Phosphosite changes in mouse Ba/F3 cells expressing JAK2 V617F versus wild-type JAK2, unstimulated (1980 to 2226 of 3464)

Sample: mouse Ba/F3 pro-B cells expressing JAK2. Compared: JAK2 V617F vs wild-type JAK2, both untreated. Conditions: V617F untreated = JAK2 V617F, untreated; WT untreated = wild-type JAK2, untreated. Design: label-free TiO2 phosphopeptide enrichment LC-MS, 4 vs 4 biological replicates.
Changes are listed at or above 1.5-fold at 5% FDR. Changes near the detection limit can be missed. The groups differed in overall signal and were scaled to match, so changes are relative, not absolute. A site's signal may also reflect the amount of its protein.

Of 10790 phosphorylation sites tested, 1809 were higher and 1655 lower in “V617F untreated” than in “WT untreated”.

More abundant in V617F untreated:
Zinc finger protein 292 (Zfp292 S2027) [Q9Z2U2]: 2.3-fold, 4/4 agree, q=0.04; RelA-associated inhibitor (Ppp1r13l S102) [Q5I1X5]: 2.3-fold, 4/4 agree, q=0.01; Vacuolar protein sorting-associated protein 72 homolog (Vps72 S102) [Q62481]: 2.3-fold, 4/4 agree, q=0.01; Cysteine and histidine-rich domain-containing protein 1 (Chordc1 S139) [Q9D1P4]: 2.3-fold, 4/4 agree, q=0.03; Serine/threonine-protein phosphatase 6 regulatory subunit 1 (Ppp6r1 S531) [Q7TSI3]: 2.3-fold, 4/4 agree, q=0.03; Interferon regulatory factor 2-binding protein 1 (Irf2bp1 S453) [Q8R3Y8]: 2.3-fold, 4/4 agree, q=0.01; Beta-adducin (Add2 S594) [Q9QYB8]: 2.3-fold, 4/4 agree, q=0.02; Kinesin-like protein KIFC1 (Kifc1 S78) [Q9QWT9]: 2.3-fold, 4/4 agree, q=0.01.
Breast cancer type 1 susceptibility protein homolog (Brca1 S1137 and/or S1143) [P48754]: 2.3-fold, 4/4 agree, q=0.004; 1-phosphatidylinositol 3-phosphate 5-kinase (Pikfyve S23) [Q9Z1T6]: 2.3-fold, 4/4 agree, q=0.01; Rootletin (Crocc S1479 and/or S1483) [Q8CJ40]: 2.3-fold, 4/4 agree, q=0.008; CCAAT/enhancer-binding protein beta (Cebpb T188) [P28033]: 2.3-fold, 3/3 agree, q=0.008; Coiled-coil domain-containing protein 12 (Ccdc12 S165) [Q8R344]: 2.3-fold, 4/4 agree, q=0.007; BUD13 homolog (Bud13 S272) [Q8R149]: 2.3-fold, 4/4 agree, q=0.03; MICAL-like protein 2 (Micall2 S766 and/or S768) [Q3TN34]: 2.3-fold, 3/3 agree, q=0.006; Protein phosphatase EYA3 (Eya3 S194) [P97480]: 2.3-fold, 4/4 agree, q=0.002.
SH3KBP1-binding protein 1 (Shkbp1 S637) [Q6P7W2]: 2.2-fold, 3/3 agree, q=0.03; Nipped-B-like protein (Nipbl S2487) [Q6KCD5]: 2.2-fold, 4/4 agree, q=0.03; Poly(rC)-binding protein 1 (Pcbp1 S173) [P60335]: 2.2-fold, 4/4 agree, q=0.007; Pleckstrin homology domain containing, family A member 5 (Plekha5 S478 and/or S481) [E9Q6H8]: 2.2-fold, 3/3 agree, q=0.05; Transmembrane protein 245 (Tmem245 S324) [B1AZA5]: 2.2-fold, 4/4 agree, q=0.007; Core histone macro-H2A.1 (Macroh2a1 S173) [Q9QZQ8]: 2.2-fold, 4/4 agree, q=0.04; DNA-directed RNA polymerase II subunit RPB1 (Polr2a Y1867) [P08775]: 2.2-fold, 4/4 agree, q=0.009; Cell cycle and apoptosis regulator protein 2 (Ccar2 S612) [Q8VDP4]: 2.2-fold, 4/4 agree, q=0.002.
Proliferation marker protein Ki-67 (Mki67 S1246) [E9PVX6]: 2.2-fold, 4/4 agree, q=0.005; Proliferation marker protein Ki-67 (Mki67 T1243) [E9PVX6]: 2.2-fold, 4/4 agree, q=0.005; Transformer-2 protein homolog alpha (Tra2a S2) [Q6PFR5]: 2.2-fold, 4/4 agree, q=0.0008; Polynucleotide 5'-hydroxyl-kinase NOL9 (Nol9 T91) [Q3TZX8]: 2.2-fold, 4/4 agree, q=0.002; Serine/arginine repetitive matrix protein 2 (Srrm2 S1687) [Q8BTI8]: 2.2-fold, 4/4 agree, q=0.01; Mediator of RNA polymerase II transcription subunit 1 (Med1 S1209) [Q925J9]: 2.2-fold, 4/4 agree, q=0.004; La-related protein 4 (Larp4 S592) [Q8BWW4]: 2.2-fold, 4/4 agree, q=0.005; Dolichyl-diphosphooligosaccharide--protein glycosyltransferase subunit STT3B (Stt3b S495) [Q3TDQ1]: 2.2-fold, 4/4 agree, q=0.05.
Nucleoporin NUP35 (Nup35 S66) [Q8R4R6]: 2.2-fold, 3/3 agree, q=0.02; Cohesin subunit SA-1 (Stag1 S24) [Q9D3E6]: 2.2-fold, 4/4 agree, q=0.001; Supervillin (Svil S248) [Q8K4L3]: 2.2-fold, 4/4 agree, q=0.008; E3 ubiquitin-protein ligase HUWE1 (Huwe1 S3663) [Q7TMY8]: 2.2-fold, 4/4 agree, q=0.004; TBC1 domain family, member 16 (Tbc1d16 S125) [A2ABG4]: 2.2-fold, 2/2 agree, q=0.03; X-ray repair cross-complementing protein 5 (Xrcc5 S578) [P27641]: 2.2-fold, 4/4 agree, q=0.003; SRSF protein kinase 2 (Srpk2 T331 and/or T332) [O54781]: 2.2-fold, 4/4 agree, q=0.002; PHD and RING finger domain-containing protein 1 (Phrf1 S102) [A6H619]: 2.2-fold, 4/4 agree, q=0.002.
Centlein (Cntln S9) [A2AM05]: 2.2-fold, 4/4 agree, q=0.005; Cytospin-B (Specc1 S355) [Q5SXY1]: 2.2-fold, 4/4 agree, q=0.01; Nuclear factor 1 C-type (Nfic S339) [P70255]: 2.2-fold, 4/4 agree, q=0.03; Sister chromatid cohesion protein PDS5 homolog A (Pds5a S1185) [Q6A026]: 2.2-fold, 4/4 agree, q=0.02; Sodium/hydrogen exchanger 1 (Slc9a1 S707) [Q61165]: 2.2-fold, 4/4 agree, q=0.009; MAP7 domain-containing protein 1 (Map7d1 S496) [A2AJI0]: 2.2-fold, 4/4 agree, q=0.05; Anillin (Anln S556) [Q8K298]: 2.2-fold, 4/4 agree, q=0.006; La-related protein 4 (Larp4 S717) [Q8BWW4]: 2.2-fold, 4/4 agree, q=0.005.
Vesicle-associated membrane protein 4 (Vamp4 S88) [O70480]: 2.2-fold, 4/4 agree, q=0.04; Ataxin-2-like protein (Atxn2l S499) [Q7TQH0]: 2.2-fold, 4/4 agree, q=0.001; Potassium channel tetramerisation domain containing 18 (Kctd18 S349) [E0CZ26]: 2.2-fold, 4/4 agree, q=0.03; Chromosome alignment-maintaining phosphoprotein 1 (Champ1 S622) [Q8K327]: 2.2-fold, 4/4 agree, q=0.003; Protein kinase C epsilon type (Prkce S329) [P16054]: 2.2-fold, 2/2 agree, q=0.02; Transmembrane protein 245 (Tmem245 S327) [B1AZA5]: 2.2-fold, 4/4 agree, q=0.004; E3 ubiquitin-protein ligase HUWE1 (Huwe1 S2593) [Q7TMY8]: 2.2-fold, 3/3 agree, q=0.007; Eukaryotic translation initiation factor 5B (Eif5b S114) [Q05D44]: 2.2-fold, 4/4 agree, q=0.02.
E3 ubiquitin-protein ligase HUWE1 (Huwe1 S3922) [Q7TMY8]: 2.2-fold, 4/4 agree, q=0.002; Rootletin (Crocc S1489) [Q8CJ40]: 2.2-fold, 4/4 agree, q=0.03; Denticleless protein homolog (Dtl T515) [Q3TLR7]: 2.2-fold, 4/4 agree, q=0.01; Myb-related protein B (Mybl2 S411) [P48972]: 2.2-fold, 3/3 agree, q=0.009; V-type proton ATPase 116 kDa subunit a 1 (Atp6v0a1 T370 and/or Y371 and/or T374) [Q9Z1G4]: 2.2-fold, 3/3 agree, q=0.006; RIPOR family member 3 (Ripor3 S325 and/or S327) [A1L3T7]: 2.2-fold, 3/3 agree, q=0.01; PHD finger protein 3 (Phf3 S658) [B2RQG2]: 2.2-fold, 4/4 agree, q=0.02; Ceramide synthase 2 (Cers2 T346) [Q924Z4]: 2.2-fold, 2/2 agree, q=0.03.
Autophagy-related protein 2 homolog B (Atg2b S1741) [Q80XK6]: 2.2-fold, 4/4 agree, q=0.002; Rho GTPase-activating protein 19 (Arhgap19 S420) [Q8BRH3]: 2.2-fold, 4/4 agree, q=0.008; Replication factor C subunit 1 (Rfc1 S244) [P35601]: 2.2-fold, 4/4 agree, q=0.02; RalA-binding protein 1 (Ralbp1 S30) [Q62172]: 2.2-fold, 4/4 agree, q=0.02; Nuclear pore complex protein Nup98-Nup96 (Nup98 T670) [Q6PFD9]: 2.2-fold, 4/4 agree, q=0.003; Mediator of RNA polymerase II transcription subunit 1 (Med1 T1217) [Q925J9]: 2.2-fold, 4/4 agree, q=0.006; SAM and SH3 domain-containing protein 3 (Sash3 Y316) [Q8K352]: 2.2-fold, 4/4 agree, q=0.01; TBC1 domain family member 15 (Tbc1d15 S662) [Q9CXF4]: 2.2-fold, 4/4 agree, q=0.002.
Large neutral amino acids transporter small subunit 3 (Slc43a1 S267) [Q8BSM7]: 2.2-fold, 4/4 agree, q=0.008; Golgin subfamily A member 3 (Golga3 S1388) [P55937]: 2.2-fold, 4/4 agree, q=0.01; E3 ubiquitin-protein ligase HUWE1 (Huwe1 S1903) [Q7TMY8]: 2.2-fold, 4/4 agree, q=0.003; GRB10-interacting GYF protein 2 (Gigyf2 S340) [Q6Y7W8]: 2.2-fold, 3/3 agree, q=0.02; Anion exchange protein 2 (Slc4a2 S144) [P13808]: 2.2-fold, 3/3 agree, q=0.02; AF4/FMR2 family member 4 (Aff4 S1055) [Q9ESC8]: 2.2-fold, 4/4 agree, q=0.002; NAD-dependent protein deacetylase sirtuin-1 (Sirt1 S530) [Q923E4]: 2.2-fold, 4/4 agree, q=0.03; Bromodomain and WD repeat-containing protein 1 (Brwd1 S1810) [Q921C3]: 2.2-fold, 4/4 agree, q=0.003.
Ubiquitin-conjugating enzyme E2 T (Ube2t S166) [Q9CQ37]: 2.2-fold, 2/2 agree, q=0.03; Proliferation marker protein Ki-67 (Mki67 S1356) [E9PVX6]: 2.2-fold, 4/4 agree, q=0.02; Poly(A) RNA polymerase, mitochondrial (Mtpap S172) [Q9D0D3]: 2.2-fold, 4/4 agree, q=0.01; Proliferation marker protein Ki-67 (Mki67 T3021) [E9PVX6]: 2.2-fold, 3/3 agree, q=0.04; Influenza virus NS1A-binding protein homolog (Ivns1abp S277) [Q920Q8]: 2.2-fold, 2/2 agree, q=0.03; Splicing factor U2AF 35 kDa subunit (U2af1 S61) [Q9D883]: 2.1-fold, 4/4 agree, q=0.002; DDB1- and CUL4-associated factor 5 (Dcaf5 S531 and/or S533) [Q80T85]: 2.1-fold, 4/4 agree, q=0.02; Synergin gamma (Synrg S844) [Q5SV85]: 2.1-fold, 4/4 agree, q=0.007.
CREB-regulated transcription coactivator 1 (Crtc1 S429) [Q68ED7]: 2.1-fold, 4/4 agree, q=0.001; CREB-regulated transcription coactivator 1 (Crtc1 T423) [Q68ED7]: 2.1-fold, 4/4 agree, q=0.001; Sentrin-specific protease 7 (Senp7 S12) [Q8BUH8]: 2.1-fold, 4/4 agree, q=0.04; Nucleoporin NUP188 (Nup188 S1718) [Q6ZQH8]: 2.1-fold, 3/3 agree, q=0.02; Serine/threonine-protein phosphatase 6 regulatory subunit 1 (Ppp6r1 S817) [Q7TSI3]: 2.1-fold, 2/2 agree, q=0.03; Mesoderm induction early response protein 3 (Mier3 T163) [Q3UHF3]: 2.1-fold, 4/4 agree, q=0.002; Protein capicua homolog (Cic S2195) [Q924A2]: 2.1-fold, 4/4 agree, q=0.002; Serine/threonine-protein kinase RIO2 (Riok2 S437) [Q9CQS5]: 2.1-fold, 4/4 agree, q=0.0008.
Condensin complex subunit 2 (Ncaph T43) [Q8C156]: 2.1-fold, 4/4 agree, q=0.004; Phosphatidylinositol 4-kinase type 2-alpha (Pi4k2a S51) [Q2TBE6]: 2.1-fold, 3/3 agree, q=0.01; Dedicator of cytokinesis protein 2 (Dock2 T1674) [Q8C3J5]: 2.1-fold, 4/4 agree, q=0.03; E3 ubiquitin-protein ligase RNF149 (Rnf149 S350) [Q3U2C5]: 2.1-fold, 2/2 agree, q=0.02; AF4/FMR2 family member 4 (Aff4 S1059) [Q9ESC8]: 2.1-fold, 4/4 agree, q=0.009; Sodium/hydrogen exchanger 1 (Slc9a1 S776) [Q61165]: 2.1-fold, 3/3 agree, q=0.04; Macoilin (Maco1 S332) [Q7TQE6]: 2.1-fold, 2/2 agree, q=0.03; Denticleless protein homolog (Dtl S511) [Q3TLR7]: 2.1-fold, 4/4 agree, q=0.02.
Mitogen-activated protein kinase 14 (Mapk14 T180) [P47811]: 2.1-fold, 4/4 agree, q=0.02; Mitogen-activated protein kinase 14 (Mapk14 Y182) [P47811]: 2.1-fold, 4/4 agree, q=0.02; Transcription initiation factor TFIID subunit 1 (Taf1 S1176) [Q80UV9]: 2.1-fold, 4/4 agree, q=0.001; Sp110 nuclear body protein (Sp110 S214) [Q8BVK9]: 2.1-fold, 4/4 agree, q=0.005; Mediator of DNA damage checkpoint protein 1 (Mdc1 S918) [Q5PSV9]: 2.1-fold, 4/4 agree, q=0.01; Alsin (Als2 S486) [Q920R0]: 2.1-fold, 4/4 agree, q=0.003; Serine/arginine-rich splicing factor 6 (Srsf6 S297) [Q3TWW8]: 2.1-fold, 4/4 agree, q=0.002; DEAH-box helicase 16 (Dhx16 S103 and/or S105) [Q05BH3]: 2.1-fold, 4/4 agree, q=0.004.
Ankyrin repeat and LEM domain-containing protein 2 (Ankle2 S820) [Q6P1H6]: 2.1-fold, 4/4 agree, q=0.04; SNW domain-containing protein 1 (Snw1 S232) [Q9CSN1]: 2.1-fold, 4/4 agree, q=0.007; Vacuole membrane protein 1 (Vmp1 S23) [Q99KU0]: 2.1-fold, 3/3 agree, q=0.01; Nuclear cap-binding protein subunit 1 (Ncbp1 S22) [Q3UYV9]: 2.1-fold, 3/3 agree, q=0.02; Kinase D-interacting substrate of 220 kDa (Kidins220 S1385) [E9Q9B7]: 2.1-fold, 4/4 agree, q=0.01; Histone lysine demethylase PHF8 (Phf8 S817) [Q80TJ7]: 2.1-fold, 4/4 agree, q=0.004; 7SK snRNA methylphosphate capping enzyme (Mepce S126) [Q8K3A9]: 2.1-fold, 4/4 agree, q=0.008; Mediator of DNA damage checkpoint protein 1 (Mdc1 S168) [Q5PSV9]: 2.1-fold, 4/4 agree, q=0.02.
PHD and RING finger domain-containing protein 1 (Phrf1 S98) [A6H619]: 2.1-fold, 4/4 agree, q=0.005; Nuclear receptor corepressor 1 (Ncor1 S2348) [Q60974]: 2.1-fold, 3/3 agree, q=0.03; Transcriptional regulator ATRX (Atrx S1224) [Q61687]: 2.1-fold, 4/4 agree, q=0.002.

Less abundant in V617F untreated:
Pre-mRNA 3'-end-processing factor FIP1 (Fip1l1 S280) [Q9D824]: 2.3-fold, 4/4 agree, q=0.002; tRNA (guanine(26)-N(2))-dimethyltransferase (Trmt1 S35) [Q3TX08]: 2.3-fold, 4/4 agree, q=0.007; Iron-sulfur cluster assembly enzyme ISCU (Iscu S15) [Q9D7P6]: 2.3-fold, 4/4 agree, q=0.001; Eukaryotic translation initiation factor 3 subunit C (Eif3c S166) [Q8R1B4]: 2.3-fold, 4/4 agree, q=0.0006; Histone-lysine N-methyltransferase NSD3 (Nsd3 S547) [Q6P2L6]: 2.3-fold, 3/3 agree, q=0.03; Hepatoma-derived growth factor-related protein 2 (Hdgfl2 S231) [Q3UMU9]: 2.3-fold, 4/4 agree, q=0.005; Exocyst complex component 2 (Exoc2 S432) [Q9D4H1]: 2.3-fold, 3/3 agree, q=0.006; Retroelement silencing factor 1 (Resf1 S1142) [Q5DTW7]: 2.3-fold, 4/4 agree, q=0.03; Kinase suppressor of Ras 1 (Ksr1 T256) [Q61097]: 2.3-fold, 4/4 agree, q=0.0008; Putative Polycomb group protein ASXL2 (Asxl2 S395) [Q8BZ32]: 2.3-fold, 3/3 agree, q=0.04; Zinc finger protein 800 (Znf800 S460) [Q0VEE6]: 2.3-fold, 4/4 agree, q=0.03.
Signal-induced proliferation-associated 1-like protein 1 (Sipa1l1 S1418) [Q8C0T5]: 2.3-fold, 4/4 agree, q=0.004; E3 ubiquitin-protein ligase UBR4 (Ubr4 S3111) [A2AN08]: 2.3-fold, 3/3 agree, q=0.02; Cyclin-dependent kinase 12 (Cdk12 S300) [Q14AX6]: 2.3-fold, 4/4 agree, q=0.0004; Oxysterol-binding protein (Osbpl7 S222) [F8VQM4]: 2.2-fold, 4/4 agree, q=0.03; Predicted gene 3336 (Gm3336 S182 and/or S185) [J3QMQ6]: 2.2-fold, 4/4 agree, q=0.007; KH domain-containing, RNA-binding, signal transduction-associated protein 1 (Khdrbs1 S29) [Q60749]: 2.2-fold, 3/3 agree, q=0.005; Zinc finger protein Helios (Ikzf2 S66) [P81183]: 2.2-fold, 4/4 agree, q=0.007; Phosphatidate phosphatase LPIN1 (Lpin1 S472) [Q91ZP3]: 2.2-fold, 4/4 agree, q=0.001; Bromodomain and WD repeat-containing protein 1 (Brwd1 S2141) [Q921C3]: 2.2-fold, 2/2 agree, q=0.02; Zinc finger protein 655 (Znf655 S12) [Q9CZP3]: 2.2-fold, 4/4 agree, q=0.002; Bcl-2-like protein 13 (Bcl2l13 S288) [P59017]: 2.2-fold, 4/4 agree, q=0.001.
Serine/arginine repetitive matrix protein 2 (Srrm2 S1557) [Q8BTI8]: 2.2-fold, 4/4 agree, q=0.003; Rho-associated protein kinase 2 (Rock2 S1374) [P70336]: 2.2-fold, 3/3 agree, q=0.008; Septin-1 (Septin1 S314) [P42209]: 2.2-fold, 4/4 agree, q=0.02; Oxysterol-binding protein-related protein 8 (Osbpl8 S353) [B9EJ86]: 2.2-fold, 3/3 agree, q=0.005; Serine/threonine-protein kinase A-Raf (Araf S580) [P04627]: 2.2-fold, 4/4 agree, q=0.02; Synaptosomal-associated protein 23 (Snap23 S110) [O09044]: 2.2-fold, 4/4 agree, q=0.001; Cyclin-dependent kinase 12 (Cdk12 S322) [Q14AX6]: 2.2-fold, 4/4 agree, q=0.03; Cyclin-dependent kinase 12 (Cdk12 S324) [Q14AX6]: 2.2-fold, 4/4 agree, q=0.03; FERM domain-containing protein 6 (Frmd6 S525) [Q8C0V9]: 2.2-fold, 4/4 agree, q=0.001; FERM domain-containing protein 6 (Frmd6 S522) [Q8C0V9]: 2.2-fold, 4/4 agree, q=0.001; BRD4-interacting chromatin-remodeling complex-associated protein (Bicra S1427) [F8VPZ9]: 2.2-fold, 4/4 agree, q=0.0007.
CRK SH3-binding GNRP (Rapgef1 S329) [Q91ZZ2]: 2.2-fold, 4/4 agree, q=0.004; DNA-directed RNA polymerase II subunit RPB1 (Polr2a S1821) [P08775]: 2.2-fold, 3/3 agree, q=0.02; PIN2/TERF1-interacting telomerase inhibitor 1 (Pinx1 S233) [Q9CZX5]: 2.2-fold, 4/4 agree, q=0.004; Zinc finger protein 609 (Znf609 S361) [Q8BZ47]: 2.2-fold, 3/3 agree, q=0.002; Proliferation marker protein Ki-67 (Mki67 S767) [E9PVX6]: 2.2-fold, 4/4 agree, q=0.003; C2 domain-containing protein 5 (C2cd5 T339) [Q7TPS5]: 2.2-fold, 3/3 agree, q=0.005; Splicing factor, arginine/serine-rich 19 (Scaf1 S510) [Q5U4C3]: 2.2-fold, 2/2 agree, q=0.04; Zinc finger CCCH domain-containing protein 13 (Zc3h13 S1090) [E9Q784]: 2.2-fold, 4/4 agree, q=0.01; Signal-induced proliferation-associated 1-like protein 1 (Sipa1l1 S258) [Q8C0T5]: 2.2-fold, 3/3 agree, q=0.02; SH2B adapter protein 2 (Sh2b2 S106) [Q9JID9]: 2.2-fold, 2/2 agree, q=0.03; Splicing factor 3B subunit 1 (Sf3b1 T142) [Q99NB9]: 2.2-fold, 4/4 agree, q=0.03.
Guanine nucleotide-binding protein G(I)/G(S)/G(O) subunit gamma-12 (Gng12 S7) [Q9DAS9]: 2.2-fold, 4/4 agree, q=0.001; PHD and RING finger domain-containing protein 1 (Phrf1 S867) [A6H619]: 2.2-fold, 4/4 agree, q=0.04; PDZ and LIM domain protein 5 (Pdlim5 S387) [Q8CI51]: 2.2-fold, 3/3 agree, q=0.01; Endoplasmic reticulum transmembrane helix translocase (Atp13a1 S896) [Q9EPE9]: 2.2-fold, 4/4 agree, q=0.002; Sentrin-specific protease 6 (Senp6 S211) [Q6P7W0]: 2.2-fold, 2/2 agree, q=0.01; SR-related CTD-associated factor 11 (Scaf11 S827) [E9PZM7]: 2.2-fold, 4/4 agree, q=0.003; Neurofibromin (Nf1 S2517) [Q04690]: 2.2-fold, 2/2 agree, q=0.01; DENN domain-containing protein 4B (Dennd4b S732) [Q3U1Y4]: 2.2-fold, 2/2 agree, q=0.03; Glyceraldehyde-3-phosphate dehydrogenase (Gapdh T81) [P16858]: 2.2-fold, 4/4 agree, q=0.01; EH domain-binding protein 1-like protein 1 (Ehbp1l1 S370) [Q99MS7]: 2.2-fold, 4/4 agree, q=0.002; GTPase-activating protein and VPS9 domain-containing protein 1 (Gapvd1 S791) [Q6PAR5]: 2.2-fold, 4/4 agree, q=0.005.
Transcriptional regulator ATRX (Atrx S590) [Q61687]: 2.2-fold, 4/4 agree, q=0.002; Ceramide transfer protein (Cert1 S123) [Q9EQG9]: 2.2-fold, 3/3 agree, q=0.006; Elongin-A (Eloa S125) [Q8CB77]: 2.2-fold, 3/3 agree, q=0.01; Myeloid/lymphoid or mixed-lineage leukemia; translocated to, 6 (Mllt6 S233) [B1AR09]: 2.2-fold, 4/4 agree, q=0.001; Poly(rC)-binding protein 2 (Pcbp2 S185) [Q61990]: 2.2-fold, 3/3 agree, q=0.05; Protein capicua homolog (Cic S1807) [Q924A2]: 2.2-fold, 2/2 agree, q=0.02; Nucleolar transcription factor 1 (Ubtf S389) [P25976]: 2.2-fold, 4/4 agree, q=0.003; Zinc finger CCCH-type antiviral protein 1 (Zc3hav1 S324) [Q3UPF5]: 2.2-fold, 2/2 agree, q=0.04; Signal-induced proliferation-associated 1-like protein 1 (Sipa1l1 S1564) [Q8C0T5]: 2.2-fold, 4/4 agree, q=0.003; SAM domain-containing protein SAMSN-1 (Samsn1 S107) [P57725]: 2.2-fold, 4/4 agree, q=0.001; Treacle protein (Tcof1 S1267) [O08784]: 2.2-fold, 4/4 agree, q=0.03.
GTPase-activating protein and VPS9 domain-containing protein 1 (Gapvd1 S902) [Q6PAR5]: 2.2-fold, 4/4 agree, q=0.006; Monocarboxylate transporter 1 (Slc16a1 T462) [P53986]: 2.2-fold, 4/4 agree, q=0.0007; Zinc finger CCCH domain-containing protein 18 (Zc3h18 S847) [Q0P678]: 2.2-fold, 4/4 agree, q=0.0007; Protocadherin gamma B6 (Pcdhgb6 S547) [Q91XX4]: 2.2-fold, 4/4 agree, q=0.004; Coilin (Coil T122) [Q5SU73]: 2.2-fold, 4/4 agree, q=0.007; Dedicator of cytokinesis protein 5 (Dock5 S1741) [B2RY04]: 2.2-fold, 4/4 agree, q=0.002; Serine and arginine-rich splicing factor 11 (Srsf11 S477) [E9Q6E5]: 2.2-fold, 2/2 agree, q=0.01; TP53-binding protein 1 (Tp53bp1 S533) [P70399]: 2.2-fold, 4/4 agree, q=0.0005; Protein FAM117A (Fam117a S326) [Q7TNF9]: 2.2-fold, 4/4 agree, q=0.02; Anillin (Anln S637) [Q8K298]: 2.2-fold, 3/3 agree, q=0.004; Catenin delta-1 (Ctnnd1 S268) [P30999]: 2.2-fold, 3/3 agree, q=0.01.
Retinoblastoma-like protein 2 (Rbl2 T952) [Q64700]: 2.2-fold, 4/4 agree, q=0.03; CapZ-interacting protein (Rcsd1 S68) [Q3UZA1]: 2.2-fold, 3/3 agree, q=0.003; DNA repair-scaffolding protein (Spidr S80) [Q8BGX7]: 2.2-fold, 3/3 agree, q=0.01; Steroid receptor RNA activator 1 (Sra1 S48) [Q80VJ2]: 2.2-fold, 2/2 agree, q=0.005; Arf-GAP with coiled-coil, ANK repeat and PH domain-containing protein 2 (Acap2 S379) [Q6ZQK5]: 2.2-fold, 4/4 agree, q=0.03; B-cell CLL/lymphoma 9 protein (Bcl9 T155) [Q9D219]: 2.2-fold, 3/3 agree, q=0.05; Histone-lysine N-methyltransferase NSD2 (Nsd2 S8) [Q8BVE8]: 2.2-fold, 4/4 agree, q=0.006; Zinc finger CCCH domain-containing protein 18 (Zc3h18 S71) [Q0P678]: 2.2-fold, 3/3 agree, q=0.003; Patatin-like phospholipase domain-containing protein 7 (Pnpla7 S1280 and/or T1284) [A2AJ88]: 2.2-fold, 4/4 agree, q=0.006; Phosphatidate cytidylyltransferase 2 (Cds2 T30) [Q99L43]: 2.2-fold, 4/4 agree, q=0.007; NOP protein chaperone 1 (Nopchap1 S177) [Q9CX66]: 2.2-fold, 3/3 agree, q=0.01.
TBC1 domain family member 10A (Tbc1d10a S407) [P58802]: 2.2-fold, 3/3 agree, q=0.01; YEATS domain-containing protein 2 (Yeats2 S1369) [Q3TUF7]: 2.1-fold, 3/3 agree, q=0.03; Ankyrin repeat domain-containing protein 11 (Ankrd11 S1676) [E9Q4F7]: 2.1-fold, 2/2 agree, q=0.02; RNA-binding protein 33 (Rbm33 S816) [Q9CXK9]: 2.1-fold, 2/2 agree, q=0.009; NSFL1 cofactor p47 (Nsfl1c S114) [Q9CZ44]: 2.1-fold, 4/4 agree, q=0.03; Protein SET (Set S30) [Q9EQU5]: 2.1-fold, 4/4 agree, q=0.005; Cyclin-dependent kinase 17 (Cdk17 S146) [Q8K0D0]: 2.1-fold, 2/2 agree, q=0.05; Calcium-regulated heat stable protein 1 (Carhsp1 S42) [Q9CR86]: 2.1-fold, 4/4 agree, q=0.01; Dedicator of cytokinesis protein 5 (Dock5 S1765) [B2RY04]: 2.1-fold, 4/4 agree, q=0.001; RNA-binding protein 14 (Rbm14 T206) [Q8C2Q3]: 2.1-fold, 4/4 agree, q=0.01; Reticulon-4 (Rtn4 S953) [Q99P72]: 2.1-fold, 4/4 agree, q=0.002.
Zinc finger CCCH domain-containing protein 13 (Zc3h13 S1093) [E9Q784]: 2.1-fold, 4/4 agree, q=0.01; Rho GTPase-activating protein 27 (Arhgap27 S155) [A2AB59]: 2.1-fold, 3/3 agree, q=0.03; Zinc finger protein Helios (Ikzf2 S375) [P81183]: 2.1-fold, 3/3 agree, q=0.005; Serine/threonine-protein kinase pim-2 (Pim2 T74) [Q62070]: 2.1-fold, 3/3 agree, q=0.01; Rho guanine nucleotide exchange factor 11 (Arhgef11 T702) [Q68FM7]: 2.1-fold, 4/4 agree, q=0.04; Transcription factor JunB (Junb S248) [P09450]: 2.1-fold, 4/4 agree, q=0.0007; Pericentriolar material 1 protein (Pcm1 S116) [Q9R0L6]: 2.1-fold, 4/4 agree, q=0.0008; Histidine--tRNA ligase, mitochondrial (Hars2 S66) [Q99KK9]: 2.1-fold, 4/4 agree, q=0.003; Protein cramped-like (Cramp1 S304) [Q6PG95]: 2.1-fold, 4/4 agree, q=0.04; Phosphofurin acidic cluster sorting protein 2 (Pacs2 S424) [Q3V3Q7]: 2.1-fold, 4/4 agree, q=0.02; Histone acetyltransferase KAT7 (Kat7 S59) [Q5SVQ0]: 2.1-fold, 4/4 agree, q=0.001.
Pre-mRNA-splicing factor CWC22 homolog (Cwc22 S831) [Q8C5N3]: 2.1-fold, 4/4 agree, q=0.02; F-BAR domain only protein 1 (Fcho1 S343) [Q8K285]: 2.1-fold, 3/3 agree, q=0.007; Microtubule-associated serine/threonine-protein kinase 3 (Mast3 S159) [Q3U214]: 2.1-fold, 3/3 agree, q=0.01; Solute carrier family 2, facilitated glucose transporter member 3 (Slc2a3 S471) [P32037]: 2.1-fold, 2/2 agree, q=0.04; Pericentriolar material 1 protein (Pcm1 S1432) [Q9R0L6]: 2.1-fold, 4/4 agree, q=0.001; Serine/arginine repetitive matrix protein 2 (Srrm2 S1269) [Q8BTI8]: 2.1-fold, 3/3 agree, q=0.01; Transformer-2 protein homolog alpha (Tra2a S98) [Q6PFR5]: 2.1-fold, 4/4 agree, q=0.02; Myosin light chain kinase, smooth muscle (Mylk S306) [Q6PDN3]: 2.1-fold, 4/4 agree, q=0.05; Integrator complex subunit 13 (IntS13 S626) [Q8QZV7]: 2.1-fold, 4/4 agree, q=0.02; Septin-1 (Septin1 T316) [P42209]: 2.1-fold, 3/3 agree, q=0.01; Solute carrier organic anion transporter family member 4A1 (Slco4a1 S39) [Q8K078]: 2.1-fold, 4/4 agree, q=0.003.
E3 ubiquitin-protein ligase MYCBP2 (Mycbp2 S2861) [Q7TPH6]: 2.1-fold, 4/4 agree, q=0.004; Ribosomal RNA processing protein 1 homolog B (Rrp1b S528) [Q91YK2]: 2.1-fold, 3/3 agree, q=0.01; Disintegrin and metalloproteinase domain-containing protein 17 (Adam17 T735) [Q9Z0F8]: 2.1-fold, 4/4 agree, q=0.002.